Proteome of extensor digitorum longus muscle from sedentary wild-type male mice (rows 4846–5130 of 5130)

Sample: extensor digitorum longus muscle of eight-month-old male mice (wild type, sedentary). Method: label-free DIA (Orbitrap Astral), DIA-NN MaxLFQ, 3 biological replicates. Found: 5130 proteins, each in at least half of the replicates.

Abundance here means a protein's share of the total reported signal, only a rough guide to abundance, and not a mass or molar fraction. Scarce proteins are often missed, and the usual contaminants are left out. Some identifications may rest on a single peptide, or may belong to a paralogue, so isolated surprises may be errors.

{"symbol": "Tcf25", "protein": "Ribosome quality control complex subunit TCF25", "abundance (ppm)": 2}
{"symbol": "Asap1", "protein": "Arf-GAP with SH3 domain, ANK repeat and PH domain-containing protein 1", "abundance (ppm)": 2}
{"symbol": "Herpud1", "protein": "Homocysteine-responsive endoplasmic reticulum-resident ubiquitin-like domain member 1 protein", "abundance (ppm)": 2}
{"symbol": "Dnmbp", "protein": "Dynamin-binding protein", "abundance (ppm)": 1.9}
{"symbol": "Igkv16-104", "protein": "Immunoglobulin kappa variable 16-104", "abundance (ppm)": 1.9}
{"symbol": "Taf15", "protein": "TAF15 RNA polymerase II, TATA box binding protein (TBP)-associated factor", "abundance (ppm)": 1.9}
{"symbol": "Cep43", "protein": "Centrosomal protein 43", "abundance (ppm)": 1.9}
{"symbol": "Cfp", "protein": "Properdin", "abundance (ppm)": 1.9}
{"symbol": "Stag1", "protein": "Cohesin subunit SA-1", "abundance (ppm)": 1.9}
{"symbol": "Chrac1", "protein": "Chromatin accessibility complex protein 1", "abundance (ppm)": 1.9}
{"symbol": "Cog3", "protein": "Conserved oligomeric Golgi complex subunit 3", "abundance (ppm)": 1.9}
{"symbol": "Ncdn", "protein": "Neurochondrin", "abundance (ppm)": 1.9}
{"symbol": "Nup188", "protein": "Nucleoporin NUP188", "abundance (ppm)": 1.9}
{"symbol": "Cpsf2", "protein": "Cleavage and polyadenylation specificity factor subunit 2", "abundance (ppm)": 1.9}
{"symbol": "Ltf", "protein": "Lactotransferrin", "abundance (ppm)": 1.9}
{"symbol": "Anapc4", "protein": "Anaphase-promoting complex subunit 4", "abundance (ppm)": 1.9}
{"symbol": "Terf2", "protein": "Telomeric repeat-binding factor 2", "abundance (ppm)": 1.9}
{"symbol": "Fryl", "protein": "FRY-like transcription coactivator", "abundance (ppm)": 1.9}
{"symbol": "Gpr107", "protein": "Protein GPR107", "abundance (ppm)": 1.9}
{"symbol": "Lsmem1", "protein": "Leucine-rich single-pass membrane protein 1", "abundance (ppm)": 1.9}
{"symbol": "Ighv5-4", "protein": "Immunoglobulin heavy variable 5-4", "abundance (ppm)": 1.9}
{"symbol": "Lrrc8c", "protein": "Volume-regulated anion channel subunit LRRC8C", "abundance (ppm)": 1.9}
{"symbol": "Ptpn6", "protein": "Tyrosine-protein phosphatase non-receptor type 6", "abundance (ppm)": 1.9}
{"symbol": "Igkv8-27", "protein": "Immunoglobulin kappa chain variable 8-27", "abundance (ppm)": 1.9}
{"symbol": "Dmpk", "protein": "Myotonin-protein kinase", "abundance (ppm)": 1.9}
{"symbol": "Cth", "protein": "Cystathionine gamma-lyase", "abundance (ppm)": 1.9}
{"symbol": "Smarca2", "protein": "SWI/SNF-related matrix-associated actin-dependent regulator of chromatin subfamily A member 2", "abundance (ppm)": 1.9}
{"symbol": "Cdk11b", "protein": "Cyclin-dependent kinase 11B", "abundance (ppm)": 1.9}
{"symbol": "Tango6", "protein": "Transport and Golgi organization protein 6 homolog", "abundance (ppm)": 1.9}
{"symbol": "Itgam", "protein": "Integrin alpha-M", "abundance (ppm)": 1.9}
{"symbol": "Nsun6", "protein": "tRNA (cytosine(72)-C(5))-methyltransferase NSUN6", "abundance (ppm)": 1.9}
{"symbol": "Ddx56", "protein": "Probable ATP-dependent RNA helicase DDX56", "abundance (ppm)": 1.9}
{"symbol": "Kat7", "protein": "Histone acetyltransferase KAT7", "abundance (ppm)": 1.9}
{"symbol": "Siae", "protein": "Sialate O-acetylesterase", "abundance (ppm)": 1.8}
{"symbol": "Pard3", "protein": "Partitioning defective 3 homolog", "abundance (ppm)": 1.8}
{"symbol": "Syn1", "protein": "Synapsin-1", "abundance (ppm)": 1.8}
{"symbol": "Luc7l3", "protein": "Luc7-like protein 3", "abundance (ppm)": 1.8}
{"symbol": "Rrp9", "protein": "U3 small nucleolar RNA-interacting protein 2", "abundance (ppm)": 1.8}
{"symbol": "C9orf72", "protein": "Guanine nucleotide exchange factor C9orf72 homolog", "abundance (ppm)": 1.8}
{"symbol": "Agtpbp1", "protein": "Cytosolic carboxypeptidase 1", "abundance (ppm)": 1.8}
{"symbol": "Ltbp1", "protein": "Latent-transforming growth factor beta-binding protein 1", "abundance (ppm)": 1.8}
{"symbol": "Pja2", "protein": "E3 ubiquitin-protein ligase Praja-2", "abundance (ppm)": 1.8}
{"symbol": "Ighv5-16", "protein": "Immunoglobulin heavy variable 5-16", "abundance (ppm)": 1.8}
{"symbol": "Smad3", "protein": "Mothers against decapentaplegic homolog 3", "abundance (ppm)": 1.8}
{"symbol": "Mmrn2", "protein": "Multimerin-2", "abundance (ppm)": 1.8}
{"symbol": "Pom121", "protein": "Nuclear envelope pore membrane protein POM 121", "abundance (ppm)": 1.8}
{"symbol": "Cep170", "protein": "Centrosomal protein of 170 kDa", "abundance (ppm)": 1.8}
{"symbol": "Slc25a36", "protein": "Solute carrier family 25 member 36", "abundance (ppm)": 1.8}
{"symbol": "Ssc5d", "protein": "Soluble scavenger receptor cysteine-rich domain-containing protein SSC5D", "abundance (ppm)": 1.8}
{"symbol": "Ptpn12", "protein": "Tyrosine-protein phosphatase non-receptor type 12", "abundance (ppm)": 1.8}
{"symbol": "Abca5", "protein": "Cholesterol transporter ABCA5", "abundance (ppm)": 1.8}
{"symbol": "Bltp3b", "protein": "Bridge-like lipid transfer protein family member 3B", "abundance (ppm)": 1.8}
{"symbol": "Lrrc8a", "protein": "Volume-regulated anion channel subunit LRRC8A", "abundance (ppm)": 1.8}
{"symbol": "AI182371", "protein": "Expressed sequence AI182371", "abundance (ppm)": 1.8}
{"symbol": "Dcaf5", "protein": "DDB1- and CUL4-associated factor 5", "abundance (ppm)": 1.8}
{"symbol": "Timp3", "protein": "Metalloproteinase inhibitor 3", "abundance (ppm)": 1.8}
{"symbol": "Rgp1", "protein": "RAB6A-GEF complex partner protein 2", "abundance (ppm)": 1.8}
{"symbol": "Amfr", "protein": "E3 ubiquitin-protein ligase AMFR", "abundance (ppm)": 1.7}
{"symbol": "Thoc2", "protein": "THO complex subunit 2", "abundance (ppm)": 1.7}
{"symbol": "Prcc", "protein": "Papillary Renal Cell carcinoma (Translocation-associated)", "abundance (ppm)": 1.7}
{"symbol": "Gba2", "protein": "Non-lysosomal glucosylceramidase", "abundance (ppm)": 1.7}
{"symbol": "Igkv4-57", "protein": "Immunoglobulin kappa variable 4-57", "abundance (ppm)": 1.7}
{"symbol": "Plekhm2", "protein": "Pleckstrin homology domain-containing family M member 2", "abundance (ppm)": 1.7}
{"symbol": "Igfals", "protein": "Insulin-like growth factor-binding protein complex acid labile subunit", "abundance (ppm)": 1.7}
{"symbol": "Ccn1", "protein": "CCN family member 1", "abundance (ppm)": 1.7}
{"symbol": "Ighv8-8", "protein": "Immunoglobulin heavy variable 8-8", "abundance (ppm)": 1.7}
{"symbol": "Retsat", "protein": "All-trans-retinol 13,14-reductase", "abundance (ppm)": 1.7}
{"symbol": "Sike1", "protein": "Suppressor of IKBKE 1", "abundance (ppm)": 1.7}
{"symbol": "Smad1", "protein": "Mothers against decapentaplegic homolog 1", "abundance (ppm)": 1.7}
{"symbol": "Wdtc1", "protein": "WD and tetratricopeptide repeats protein 1", "abundance (ppm)": 1.7}
{"symbol": "Tbl1xr1", "protein": "F-box-like/WD repeat-containing protein TBL1XR1", "abundance (ppm)": 1.7}
{"symbol": "Alox5", "protein": "Polyunsaturated fatty acid 5-lipoxygenase", "abundance (ppm)": 1.7}
{"symbol": "Ccdc86", "protein": "Coiled-coil domain-containing protein 86", "abundance (ppm)": 1.7}
{"symbol": "Dtx2", "protein": "Probable E3 ubiquitin-protein ligase DTX2", "abundance (ppm)": 1.7}
{"symbol": "Mndal", "protein": "Myeloid cell nuclear differentiation antigen-like protein", "abundance (ppm)": 1.7}
{"symbol": "Stmn1", "protein": "Stathmin", "abundance (ppm)": 1.7}
{"symbol": "Cnot3", "protein": "CCR4-NOT transcription complex subunit 3", "abundance (ppm)": 1.7}
{"symbol": "Heatr5a", "protein": "HEAT repeat-containing protein 5A", "abundance (ppm)": 1.7}
{"symbol": "Abl2", "protein": "Tyrosine-protein kinase ABL2", "abundance (ppm)": 1.7}
{"symbol": "Cfhr4", "protein": "Complement factor H-related 4", "abundance (ppm)": 1.7}
{"symbol": "Alg13", "protein": "UDP-N-acetylglucosamine transferase subunit ALG13", "abundance (ppm)": 1.7}
{"symbol": "Igkv3-5", "protein": "Immunoglobulin kappa chain variable 3-5", "abundance (ppm)": 1.6}
{"symbol": "Pkp4", "protein": "Plakophilin-4", "abundance (ppm)": 1.6}
{"symbol": "Commd10", "protein": "COMM domain-containing protein 10", "abundance (ppm)": 1.6}
{"symbol": "Irf2bp2", "protein": "Interferon regulatory factor 2-binding protein 2", "abundance (ppm)": 1.6}
{"symbol": "Rnf40", "protein": "E3 ubiquitin-protein ligase BRE1B", "abundance (ppm)": 1.6}
{"symbol": "Rela", "protein": "Transcription factor p65", "abundance (ppm)": 1.6}
{"symbol": "Cfap20", "protein": "Cilia- and flagella-associated protein 20", "abundance (ppm)": 1.6}
{"symbol": "Sorl1", "protein": "Sortilin-related receptor", "abundance (ppm)": 1.6}
{"symbol": "Tmem53", "protein": "Transmembrane protein 53", "abundance (ppm)": 1.6}
{"symbol": "Zhx2", "protein": "Zinc fingers and homeoboxes protein 2", "abundance (ppm)": 1.6}
{"symbol": "Acvr1b", "protein": "Activin receptor type-1B", "abundance (ppm)": 1.6}
{"symbol": "Nfkb2", "protein": "Nuclear factor NF-kappa-B p100 subunit", "abundance (ppm)": 1.6}
{"symbol": "Rel", "protein": "Proto-oncogene c-Rel", "abundance (ppm)": 1.6}
{"symbol": "Nf2", "protein": "Merlin", "abundance (ppm)": 1.6}
{"symbol": "B2m", "protein": "Beta-2-microglobulin", "abundance (ppm)": 1.6}
{"symbol": "Igkv4-53", "protein": "Immunoglobulin kappa variable 4-53", "abundance (ppm)": 1.6}
{"symbol": "Pik3r4", "protein": "Phosphoinositide 3-kinase regulatory subunit 4", "abundance (ppm)": 1.6}
{"symbol": "Crlf3", "protein": "Cytokine receptor-like factor 3", "abundance (ppm)": 1.6}
{"symbol": "Igkv8-24", "protein": "Immunoglobulin kappa chain variable 8-24", "abundance (ppm)": 1.6}
{"symbol": "Arap1", "protein": "Arf-GAP with Rho-GAP domain, ANK repeat and PH domain-containing protein 1", "abundance (ppm)": 1.6}
{"symbol": "Rgs10", "protein": "Regulator of G-protein signaling 10", "abundance (ppm)": 1.6}
{"symbol": "Rnf181", "protein": "E3 ubiquitin-protein ligase RNF181", "abundance (ppm)": 1.6}
{"symbol": "Tsc22d2", "protein": "TSC22 domain family protein 2", "abundance (ppm)": 1.6}
{"symbol": "Rabep2", "protein": "Rab GTPase-binding effector protein 2", "abundance (ppm)": 1.5}
{"symbol": "Ankzf1", "protein": "tRNA endonuclease ANKZF1", "abundance (ppm)": 1.5}
{"symbol": "Arid1a", "protein": "AT-rich interactive domain-containing protein 1A", "abundance (ppm)": 1.5}
{"symbol": "Uimc1", "protein": "BRCA1-A complex subunit RAP80", "abundance (ppm)": 1.5}
{"symbol": "Fam177a1", "protein": "Protein FAM177A1", "abundance (ppm)": 1.5}
{"symbol": "Fig4", "protein": "Polyphosphoinositide phosphatase", "abundance (ppm)": 1.5}
{"symbol": "Zdhhc5", "protein": "Palmitoyltransferase ZDHHC5", "abundance (ppm)": 1.5}
{"symbol": "Ifrd1", "protein": "Interferon-related developmental regulator 1", "abundance (ppm)": 1.5}
{"symbol": "Q6PIU9", "protein": "Uncharacterized protein FLJ45252 homolog", "abundance (ppm)": 1.5}
{"symbol": "Ttbk1", "protein": "Tau-tubulin kinase 1", "abundance (ppm)": 1.5}
{"symbol": "Rchy1", "protein": "RING finger and CHY zinc finger domain-containing protein 1", "abundance (ppm)": 1.5}
{"symbol": "Plek", "protein": "Pleckstrin", "abundance (ppm)": 1.5}
{"symbol": "Tom1l1", "protein": "TOM1-like protein 1", "abundance (ppm)": 1.5}
{"symbol": "Kdm3b", "protein": "Lysine-specific demethylase 3B", "abundance (ppm)": 1.5}
{"symbol": "Dhx32", "protein": "Putative pre-mRNA-splicing factor ATP-dependent RNA helicase DHX32", "abundance (ppm)": 1.5}
{"symbol": "Cnot10", "protein": "CCR4-NOT transcription complex subunit 10", "abundance (ppm)": 1.5}
{"symbol": "Scin", "protein": "Scinderin", "abundance (ppm)": 1.5}
{"symbol": "Gtpbp3", "protein": "5-taurinomethyluridine-[tRNA] synthase subunit GTPB3, mitochondrial", "abundance (ppm)": 1.5}
{"symbol": "Cdh15", "protein": "Cadherin-15", "abundance (ppm)": 1.5}
{"symbol": "Mtmr3", "protein": "Phosphatidylinositol-3,5-bisphosphate 3-phosphatase MTMR3", "abundance (ppm)": 1.5}
{"symbol": "Creld2", "protein": "Protein disulfide isomerase Creld2", "abundance (ppm)": 1.4}
{"symbol": "Gga3", "protein": "ADP-ribosylation factor-binding protein GGA3", "abundance (ppm)": 1.4}
{"symbol": "Dido1", "protein": "Death-inducer obliterator 1", "abundance (ppm)": 1.4}
{"symbol": "Polg", "protein": "DNA polymerase subunit gamma-1", "abundance (ppm)": 1.4}
{"symbol": "Tmem129", "protein": "E3 ubiquitin-protein ligase TM129", "abundance (ppm)": 1.4}
{"symbol": "Csf1r", "protein": "Macrophage colony-stimulating factor 1 receptor", "abundance (ppm)": 1.4}
{"symbol": "Slc12a7", "protein": "Solute carrier family 12 member 7", "abundance (ppm)": 1.4}
{"symbol": "Slc9a7", "protein": "Sodium/hydrogen exchanger 7", "abundance (ppm)": 1.4}
{"symbol": "Ighv7-1", "protein": "Immunoglobulin heavy variable 7-1", "abundance (ppm)": 1.4}
{"symbol": "Pycard", "protein": "Apoptosis-associated speck-like protein containing a CARD", "abundance (ppm)": 1.4}
{"symbol": "Ptpn21", "protein": "Tyrosine-protein phosphatase non-receptor type 21", "abundance (ppm)": 1.4}
{"symbol": "Gfpt2", "protein": "Glutamine--fructose-6-phosphate aminotransferase [isomerizing] 2", "abundance (ppm)": 1.4}
{"symbol": "Isg20l2", "protein": "Interferon-stimulated 20 kDa exonuclease-like 2", "abundance (ppm)": 1.4}
{"symbol": "Atp2c1", "protein": "Calcium-transporting ATPase type 2C member 1", "abundance (ppm)": 1.4}
{"symbol": "Pbx1", "protein": "Pre-B-cell leukemia transcription factor 1", "abundance (ppm)": 1.4}
{"symbol": "Letmd1", "protein": "LETM1 domain-containing protein 1", "abundance (ppm)": 1.4}
{"symbol": "Ada", "protein": "Adenosine deaminase", "abundance (ppm)": 1.4}
{"symbol": "Snapin", "protein": "SNARE-associated protein Snapin", "abundance (ppm)": 1.4}
{"symbol": "Fhip1b", "protein": "FHF complex subunit HOOK-interacting protein 1B", "abundance (ppm)": 1.4}
{"symbol": "Fgd5", "protein": "FYVE, RhoGEF and PH domain-containing protein 5", "abundance (ppm)": 1.4}
{"symbol": "Kpna2", "protein": "Importin subunit alpha-1", "abundance (ppm)": 1.4}
{"symbol": "Lrig1", "protein": "Leucine-rich repeats and immunoglobulin-like domains protein 1", "abundance (ppm)": 1.4}
{"symbol": "Rbm10", "protein": "RNA-binding protein 10", "abundance (ppm)": 1.4}
{"symbol": "Lsp1", "protein": "Lymphocyte-specific protein 1", "abundance (ppm)": 1.4}
{"symbol": "Rbpms", "protein": "RNA-binding protein with multiple splicing", "abundance (ppm)": 1.4}
{"symbol": "Trim47", "protein": "E3 ubiquitin-protein ligase TRIM47", "abundance (ppm)": 1.4}
{"symbol": "Zfpl1", "protein": "Zinc finger protein-like 1", "abundance (ppm)": 1.4}
{"symbol": "Q9D9H8", "protein": "Mitochondrial protein C2orf69 homolog", "abundance (ppm)": 1.3}
{"symbol": "C2cd2l", "protein": "Phospholipid transfer protein C2CD2L", "abundance (ppm)": 1.3}
{"symbol": "Adam9", "protein": "Disintegrin and metalloproteinase domain-containing protein 9", "abundance (ppm)": 1.3}
{"symbol": "Rbm27", "protein": "RNA-binding protein 27", "abundance (ppm)": 1.3}
{"symbol": "Atrx", "protein": "Transcriptional regulator ATRX", "abundance (ppm)": 1.3}
{"symbol": "Pih1d1", "protein": "PIH1 domain-containing protein 1", "abundance (ppm)": 1.3}
{"symbol": "Tmem259", "protein": "Membralin", "abundance (ppm)": 1.3}
{"symbol": "Qrich1", "protein": "Transcriptional regulator QRICH1", "abundance (ppm)": 1.3}
{"symbol": "Gp1ba", "protein": "Platelet glycoprotein Ib alpha chain", "abundance (ppm)": 1.3}
{"symbol": "Vezt", "protein": "Vezatin", "abundance (ppm)": 1.3}
{"symbol": "Igkv9-124", "protein": "Immunoglobulin kappa chain variable 9-124", "abundance (ppm)": 1.3}
{"symbol": "Il16", "protein": "Pro-interleukin-16", "abundance (ppm)": 1.3}
{"symbol": "Tbc1d13", "protein": "TBC1 domain family member 13", "abundance (ppm)": 1.3}
{"symbol": "Rusc1", "protein": "AP-4 complex accessory subunit RUSC1", "abundance (ppm)": 1.3}
{"symbol": "Txlng", "protein": "Gamma-taxilin", "abundance (ppm)": 1.3}
{"symbol": "Zfand5", "protein": "AN1-type zinc finger protein 5", "abundance (ppm)": 1.3}
{"symbol": "Slc1a5", "protein": "Neutral amino acid transporter B(0)", "abundance (ppm)": 1.3}
{"symbol": "Wwp2", "protein": "NEDD4-like E3 ubiquitin-protein ligase WWP2", "abundance (ppm)": 1.3}
{"symbol": "Cdk9", "protein": "Cyclin-dependent kinase 9", "abundance (ppm)": 1.3}
{"symbol": "Nadsyn1", "protein": "Glutamine-dependent NAD(+) synthetase", "abundance (ppm)": 1.3}
{"symbol": "Tbl3", "protein": "Transducin beta-like protein 3", "abundance (ppm)": 1.3}
{"symbol": "Ppfibp2", "protein": "Liprin-beta-2", "abundance (ppm)": 1.3}
{"symbol": "Hcfc2", "protein": "Host cell factor 2", "abundance (ppm)": 1.3}
{"symbol": "Zc3h14", "protein": "Zinc finger CCCH domain-containing protein 14", "abundance (ppm)": 1.3}
{"symbol": "Srpx2", "protein": "Sushi repeat-containing protein SRPX2", "abundance (ppm)": 1.3}
{"symbol": "Mthfd1l", "protein": "Monofunctional C1-tetrahydrofolate synthase, mitochondrial", "abundance (ppm)": 1.2}
{"symbol": "Olfml3", "protein": "Olfactomedin-like protein 3", "abundance (ppm)": 1.2}
{"symbol": "Aven", "protein": "Cell death regulator Aven", "abundance (ppm)": 1.2}
{"symbol": "Orm1", "protein": "Alpha-1-acid glycoprotein 1", "abundance (ppm)": 1.2}
{"symbol": "Toe1", "protein": "Target of EGR1 protein 1", "abundance (ppm)": 1.2}
{"symbol": "C1ra", "protein": "Complement C1r-A subcomponent", "abundance (ppm)": 1.2}
{"symbol": "Emg1", "protein": "Ribosomal RNA small subunit methyltransferase NEP1", "abundance (ppm)": 1.2}
{"symbol": "Srr", "protein": "Serine racemase", "abundance (ppm)": 1.2}
{"symbol": "Pawr", "protein": "PRKC apoptosis WT1 regulator protein", "abundance (ppm)": 1.2}
{"symbol": "Atg13", "protein": "Autophagy-related protein 13", "abundance (ppm)": 1.2}
{"symbol": "Itgb3", "protein": "Integrin beta-3", "abundance (ppm)": 1.2}
{"symbol": "Ptcd1", "protein": "Pentatricopeptide repeat-containing protein 1, mitochondrial", "abundance (ppm)": 1.2}
{"symbol": "Myo5a", "protein": "Unconventional myosin-Va", "abundance (ppm)": 1.2}
{"symbol": "Fez2", "protein": "Fasciculation and elongation protein zeta-2", "abundance (ppm)": 1.2}
{"symbol": "Tyw1", "protein": "S-adenosyl-L-methionine-dependent tRNA 4-demethylwyosine synthase TYW1", "abundance (ppm)": 1.2}
{"symbol": "Hacl1", "protein": "2-hydroxyacyl-CoA lyase 1", "abundance (ppm)": 1.2}
{"symbol": "Gatc", "protein": "Glutamyl-tRNA(Gln) amidotransferase subunit C, mitochondrial", "abundance (ppm)": 1.2}
{"symbol": "Kctd10", "protein": "BTB/POZ domain-containing adapter for CUL3-mediated RhoA degradation protein 3", "abundance (ppm)": 1.2}
{"symbol": "Me2", "protein": "NAD-dependent malic enzyme, mitochondrial", "abundance (ppm)": 1.2}
{"symbol": "Utp15", "protein": "U3 small nucleolar RNA-associated protein 15 homolog", "abundance (ppm)": 1.2}
{"symbol": "Prkd2", "protein": "Serine/threonine-protein kinase D2", "abundance (ppm)": 1.2}
{"symbol": "Bloc1s1", "protein": "Biogenesis of lysosome-related organelles complex 1 subunit 1", "abundance (ppm)": 1.1}
{"symbol": "Hectd4", "protein": "HECT domain E3 ubiquitin protein ligase 4", "abundance (ppm)": 1.1}
{"symbol": "Tcp11l2", "protein": "T-complex protein 11-like protein 2", "abundance (ppm)": 1.1}
{"symbol": "Fxyd6", "protein": "FXYD domain-containing ion transport regulator 6", "abundance (ppm)": 1.1}
{"symbol": "Rbm28", "protein": "RNA-binding protein 28", "abundance (ppm)": 1.1}
{"symbol": "Llgl2", "protein": "LLGL scribble cell polarity complex component 2", "abundance (ppm)": 1.1}
{"symbol": "Arhgap31", "protein": "Rho GTPase-activating protein 31", "abundance (ppm)": 1.1}
{"symbol": "Stx1b", "protein": "Syntaxin-1B", "abundance (ppm)": 1.1}
{"symbol": "Pten", "protein": "Phosphatidylinositol 3,4,5-trisphosphate 3-phosphatase and dual-specificity protein phosphatase PTEN", "abundance (ppm)": 1.1}
{"symbol": "Irak4", "protein": "Interleukin-1 receptor-associated kinase 4", "abundance (ppm)": 1.1}
{"symbol": "Fbxo42", "protein": "F-box only protein 42", "abundance (ppm)": 1.1}
{"symbol": "Dnajc21", "protein": "DnaJ homolog subfamily C member 21", "abundance (ppm)": 1.1}
{"symbol": "Kiaa0513", "protein": "Uncharacterized protein KIAA0513", "abundance (ppm)": 1.1}
{"symbol": "Nr1d1", "protein": "Nuclear receptor subfamily 1 group D member 1", "abundance (ppm)": 1.1}
{"symbol": "Mlxipl", "protein": "Carbohydrate-responsive element-binding protein", "abundance (ppm)": 1.1}
{"symbol": "Acap2", "protein": "Arf-GAP with coiled-coil, ANK repeat and PH domain-containing protein 2", "abundance (ppm)": 1.1}
{"symbol": "Tjap1", "protein": "Tight junction-associated protein 1", "abundance (ppm)": 1}
{"symbol": "Dcaf1", "protein": "DDB1- and CUL4-associated factor 1", "abundance (ppm)": 1}
{"symbol": "Klhdc4", "protein": "Kelch domain-containing protein 4", "abundance (ppm)": 1}
{"symbol": "Sgce", "protein": "Epsilon-sarcoglycan", "abundance (ppm)": 1}
{"symbol": "Snap47", "protein": "Synaptosomal-associated protein 47", "abundance (ppm)": 1}
{"symbol": "Abtb2", "protein": "Ankyrin repeat and BTB/POZ domain-containing protein 2", "abundance (ppm)": 1}
{"symbol": "Igkv2-137", "protein": "Immunoglobulin kappa chain variable 2-137", "abundance (ppm)": 1}
{"symbol": "Eral1", "protein": "GTPase Era, mitochondrial", "abundance (ppm)": 1}
{"symbol": "Syne3", "protein": "Nesprin-3", "abundance (ppm)": 1}
{"symbol": "Znf330", "protein": "Zinc finger protein 330", "abundance (ppm)": 1}
{"symbol": "Gnl3l", "protein": "Guanine nucleotide-binding protein-like 3-like protein", "abundance (ppm)": 1}
{"symbol": "Sh3bp5l", "protein": "SH3 domain-binding protein 5-like", "abundance (ppm)": 1}
{"symbol": "Tfcp2", "protein": "Alpha-globin transcription factor CP2", "abundance (ppm)": 1}
{"symbol": "P3h1", "protein": "Prolyl 3-hydroxylase 1", "abundance (ppm)": 1}
{"symbol": "Taok3", "protein": "Serine/threonine-protein kinase TAO3", "abundance (ppm)": 0.99}
{"symbol": "Ighv3-1", "protein": "Immunoglobulin heavy variable 3-1", "abundance (ppm)": 0.99}
{"symbol": "Nelfe", "protein": "Negative elongation factor E", "abundance (ppm)": 0.98}
{"symbol": "Arhgap18", "protein": "Rho GTPase-activating protein 18", "abundance (ppm)": 0.98}
{"symbol": "RO60", "protein": "RNA-binding protein Ro60", "abundance (ppm)": 0.98}
{"symbol": "Gpatch11", "protein": "G patch domain-containing protein 11", "abundance (ppm)": 0.98}
{"symbol": "Pop1", "protein": "Processing of 1, ribonuclease P/MRP family, (S. cerevisiae)", "abundance (ppm)": 0.97}
{"symbol": "Uba7", "protein": "Ubiquitin-like modifier-activating enzyme 7", "abundance (ppm)": 0.96}
{"symbol": "Klhdc3", "protein": "Kelch domain-containing protein 3", "abundance (ppm)": 0.94}
{"symbol": "Pank1", "protein": "Pantothenate kinase 1", "abundance (ppm)": 0.93}
{"symbol": "Map4k4", "protein": "Mitogen-activated protein kinase kinase kinase kinase 4", "abundance (ppm)": 0.93}
{"symbol": "Fgf2", "protein": "Fibroblast growth factor 2", "abundance (ppm)": 0.93}
{"symbol": "Alox12", "protein": "Polyunsaturated fatty acid lipoxygenase ALOX12", "abundance (ppm)": 0.93}
{"symbol": "Znf830", "protein": "Zinc finger protein 830", "abundance (ppm)": 0.92}
{"symbol": "Rapgef2", "protein": "Rap guanine nucleotide exchange factor 2", "abundance (ppm)": 0.9}
{"symbol": "Ighv5-9-1", "protein": "Immunoglobulin heavy variable 5-9-1", "abundance (ppm)": 0.9}
{"symbol": "Ppp2r1b", "protein": "Serine/threonine-protein phosphatase 2A 65 kDa regulatory subunit A beta isoform", "abundance (ppm)": 0.89}
{"symbol": "Dus2", "protein": "tRNA-dihydrouridine(20) synthase [NAD(P)+]-like", "abundance (ppm)": 0.89}
{"symbol": "Pank2", "protein": "Pantothenate kinase 2, mitochondrial", "abundance (ppm)": 0.89}
{"symbol": "Stx18", "protein": "Syntaxin-18", "abundance (ppm)": 0.89}
{"symbol": "Gatad2a", "protein": "Transcriptional repressor p66 alpha", "abundance (ppm)": 0.87}
{"symbol": "Znf598", "protein": "E3 ubiquitin-protein ligase ZNF598", "abundance (ppm)": 0.87}
{"symbol": "Evl", "protein": "Ena/VASP-like protein", "abundance (ppm)": 0.87}
{"symbol": "Adnp", "protein": "Activity-dependent neuroprotector homeobox protein", "abundance (ppm)": 0.87}
{"symbol": "Gtf3c1", "protein": "General transcription factor 3C polypeptide 1", "abundance (ppm)": 0.86}
{"symbol": "Tspan31", "protein": "Tetraspanin-31", "abundance (ppm)": 0.85}
{"symbol": "C2", "protein": "Complement C2", "abundance (ppm)": 0.85}
{"symbol": "F9", "protein": "Coagulation factor IX", "abundance (ppm)": 0.84}
{"symbol": "Stk3", "protein": "Serine/threonine-protein kinase 3", "abundance (ppm)": 0.84}
{"symbol": "Cep350", "protein": "Centrosome-associated protein 350", "abundance (ppm)": 0.83}
{"symbol": "Apcs", "protein": "Serum amyloid P-component", "abundance (ppm)": 0.81}
{"symbol": "Pik3cb", "protein": "Phosphatidylinositol 4,5-bisphosphate 3-kinase catalytic subunit beta isoform", "abundance (ppm)": 0.79}
{"symbol": "Ifit3", "protein": "Interferon-induced protein with tetratricopeptide repeats 3", "abundance (ppm)": 0.79}
{"symbol": "Gimap8", "protein": "GTPase IMAP family member 8", "abundance (ppm)": 0.79}
{"symbol": "Ddx24", "protein": "ATP-dependent RNA helicase DDX24", "abundance (ppm)": 0.78}
{"symbol": "Stxbp5", "protein": "Syntaxin-binding protein 5", "abundance (ppm)": 0.78}
{"symbol": "Atp11a", "protein": "Phospholipid-transporting ATPase IH", "abundance (ppm)": 0.77}
{"symbol": "Gigyf1", "protein": "GRB10-interacting GYF protein 1", "abundance (ppm)": 0.76}
{"symbol": "H2-Ab1", "protein": "H-2 class II histocompatibility antigen, A-D beta chain", "abundance (ppm)": 0.74}
{"symbol": "Ppil2", "protein": "RING-type E3 ubiquitin-protein ligase PPIL2", "abundance (ppm)": 0.74}
{"symbol": "Mt1", "protein": "Metallothionein-1", "abundance (ppm)": 0.74}
{"symbol": "Zswim8", "protein": "Zinc finger SWIM domain-containing protein 8", "abundance (ppm)": 0.73}
{"symbol": "Znf787", "protein": "Zinc finger protein 787", "abundance (ppm)": 0.72}
{"symbol": "Retnlg", "protein": "Resistin-like gamma", "abundance (ppm)": 0.7}
{"symbol": "Vps26c", "protein": "Vacuolar protein sorting-associated protein 26C", "abundance (ppm)": 0.68}
{"symbol": "Iqgap2", "protein": "Ras GTPase-activating-like protein IQGAP2", "abundance (ppm)": 0.67}
{"symbol": "Golga1", "protein": "Golgin subfamily A member 1", "abundance (ppm)": 0.67}
{"symbol": "She", "protein": "SH2 domain-containing adapter protein E", "abundance (ppm)": 0.67}
{"symbol": "Lyar", "protein": "Cell growth-regulating nucleolar protein", "abundance (ppm)": 0.67}
{"symbol": "Gas7", "protein": "Growth arrest-specific protein 7", "abundance (ppm)": 0.66}
{"symbol": "Rspry1", "protein": "RING finger and SPRY domain-containing protein 1", "abundance (ppm)": 0.66}
{"symbol": "Mcf2l", "protein": "Guanine nucleotide exchange factor DBS", "abundance (ppm)": 0.65}
{"symbol": "Sash1", "protein": "SAM and SH3 domain-containing protein 1", "abundance (ppm)": 0.58}
{"symbol": "Myzap", "protein": "Myocardial zonula adherens protein", "abundance (ppm)": 0.55}
{"symbol": "Pnp2", "protein": "Purine nucleoside phosphorylase", "abundance (ppm)": 0.54}
{"symbol": "Rasal2", "protein": "RAS protein activator-like 2", "abundance (ppm)": 0.54}
{"symbol": "Serpina10", "protein": "Protein Z-dependent protease inhibitor", "abundance (ppm)": 0.54}
{"symbol": "Trdmt1", "protein": "tRNA (cytosine(38)-C(5))-methyltransferase", "abundance (ppm)": 0.47}